== ACTR1A, Alpha-centractin, Canis lupus ==

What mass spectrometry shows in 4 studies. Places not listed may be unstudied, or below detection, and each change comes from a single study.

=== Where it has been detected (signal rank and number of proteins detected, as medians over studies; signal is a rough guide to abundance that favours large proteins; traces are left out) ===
• endothelial colony-forming cells: no. 1100 of 7200 (1 study)
• SI-6 cells (Canis lupus familiaris with Influenza A virus): no. 500 of 1300 (1 study)
• MDCK cells (Canis lupus familiaris with Influenza A virus): no. 510 of 1300 (1 study)

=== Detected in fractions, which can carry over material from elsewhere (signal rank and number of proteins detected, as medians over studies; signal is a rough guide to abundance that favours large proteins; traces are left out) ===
• dog uterine stromal cells, extracellular vesicles: no. 300 of 2200 (1 study)
• proximal colon, mucus: no. 430 of 3200 (1 study)
• jejunum, mucus: no. 450 of 3500 (1 study)
• ileum, mucus: no. 520 of 3100 (1 study)
• distal colon, mucus: no. 580 of 3600 (1 study)
• duodenum, mucus: no. 560 of 3300 (1 study)
• cecum, mucus: no. 650 of 2700 (1 study)